# PF3D7_1455300 (Pv-fam-g protein), Plasmodium falciparum

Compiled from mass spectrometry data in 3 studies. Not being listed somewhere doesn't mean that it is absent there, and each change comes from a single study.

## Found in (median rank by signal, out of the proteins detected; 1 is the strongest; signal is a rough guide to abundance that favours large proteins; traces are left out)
• cultured cells [no. 1200 of 3800 (2 studies, 1100 to 1300)]
• gametocytes [no. 1400 of 4300 (1 study)]

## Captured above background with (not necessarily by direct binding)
• PhIL1-BirA-GFP with biotin vs wild-type 3D7 with biotin — streptavidin pull-downs from Plasmodium falciparum PfPhIL1-BirA-GFP blood-stage parasites vs streptavidin pull-downs from Plasmodium falciparum 3D7 blood-stage parasites — 7.3× (n=2)